**ampC Beta-lactamase in Pseudomonas putida**

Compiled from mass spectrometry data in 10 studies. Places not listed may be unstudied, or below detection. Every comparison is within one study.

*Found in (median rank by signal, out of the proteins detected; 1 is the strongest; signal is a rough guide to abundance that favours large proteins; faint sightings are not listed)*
- cultured cells | rank 1300 of 2100 (9 studies, middle half 1100 to 1400)

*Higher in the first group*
- Pseudomonas putida KT2440 strain HGL0640 cultured in M9 glucose medium | isoprenol vs no isoprenol | 3.5x (n=3)
- Pseudomonas putida KT2440 isoprenol-producing CRISPRi strains | CRISPRi of PP_0812, PP_0815 vs control strain | 3.4x (n=3)
- Pseudomonas putida KT2440 isoprenol-producing CRISPRi strains | CRISPRi of PP_0812, PP_1769 vs control strain | 4.4x (n=3)
- Pseudomonas putida KT2440 CRISPRi strains engineered for isoprenol production | CRISPRi PP_0368+PP_0812+PP_0813+PP_0815 vs control strain | 1.7x (n=3)
- Pseudomonas putida KT2440 CRISPRi strains engineered for isoprenol production | CRISPRi PP_0814+PP_0815+PP_1506 vs control strain | 1.8x (n=3)
- Pseudomonas putida KT2440 cells in early exponential growth | 30 mM NaF vs no NaF in PP_3125 deletion | 2.2x (n=3)
- Pseudomonas putida KT2440 cells in early exponential growth | 0.2 mM NaF vs no NaF in crcB deletion | 2.1x (n=3)

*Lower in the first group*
- membrane-enriched fraction of cultured Pseudomonas putida BIRD-1 ΔaepXVW mutant cells | 2-aminoethylphosphonate as sole phosphorus source vs low phosphate | quantified only in low phosphate (n=3)
- engineered Pseudomonas putida KT2440 strain 2162 cells | gacA deletion vs parent strain | quantified only in parent 2162 (n=4)
- Pseudomonas putida KT2440 engineered strain 2595 | 24 h vs 8 h in deepwell plates | 1.6x (n=3)
- Pseudomonas putida KT2440 engineered strain 2595 | 48 h vs 8 h in deepwell plates | 5.5x (n=3)